Maltotriitol

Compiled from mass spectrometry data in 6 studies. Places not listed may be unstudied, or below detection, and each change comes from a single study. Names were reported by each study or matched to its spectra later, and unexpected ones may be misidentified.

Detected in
cultured cells (Escherichia coli)	1 study
feces (Felis catus)	1 study
pupa (Megachile rotundata)	1 study
juvenile (Metacarcinus magister)	1 study
cecal contents (Mus musculus with Bacteroides thetaiotaomicron with Clostridium sporogenes with Escherichia coli)	1 study
cecal contents (Mus musculus with Bacteroides thetaiotaomicron with Clostridium sporogenes with Escherichia coli with Clostridioides difficile)	1 study
liver (Mus musculus)	1 study
blood serum (Mus musculus)	1 study

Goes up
wild-type vs toxin-deficient C. difficile R20291 infection — cecal contents of gnotobiotic Swiss Webster mice colonized with B. thetaiotaomicron, C. sporogenes and E. coli — 6.2x (n=5)
clindamycin with placebo (days 26-28) vs baseline — feces of healthy adult domestic shorthair cats — 8.3x (n=8)
clindamycin with placebo (end of 21-day treatment) vs baseline — feces of healthy adult domestic shorthair research cats — 13x (n=4)

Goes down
melanized pupae vs red-eye pupae — whole pupae of the alfalfa leafcutting bee Megachile rotundata — 2.3x (n=20)